## BT_4404 SusC homolog, Bacteroides thetaiotaomicron [Q89ZH3]

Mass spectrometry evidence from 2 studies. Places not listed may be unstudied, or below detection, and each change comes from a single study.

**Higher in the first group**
Bacteroides thetaiotaomicron VPI-5482 cultures in minimal medium; egg-white protein vs glucose as sole carbon source: quantified only in Egg white (n=3)
Bacteroides thetaiotaomicron VPI-5482 cultures in minimal medium; mucin vs glucose as sole carbon source: quantified only in Mucin (n=3)
Bacteroides thetaiotaomicron VPI-5482 cultures in minimal medium; soy protein vs glucose as sole carbon source: quantified only in Soy protein (n=3)
Bacteroides thetaiotaomicron VPI-5482 cultures in minimal medium; egg-white protein vs yeast protein as sole carbon source: 17x (n=4)
whole cells of Bacteroides thetaiotaomicron VPI-5482; BT1221 (G6PDH) deletion vs wild type: 4.2x (n=6)
whole cells of Bacteroides thetaiotaomicron VPI-5482; rokA (glucokinase) deletion vs wild type: 2.8x (n=5)

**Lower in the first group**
whole cells of Bacteroides thetaiotaomicron VPI-5482; ppGpp0 in rokA deletion vs rokA deletion alone: 2.3x (n=5)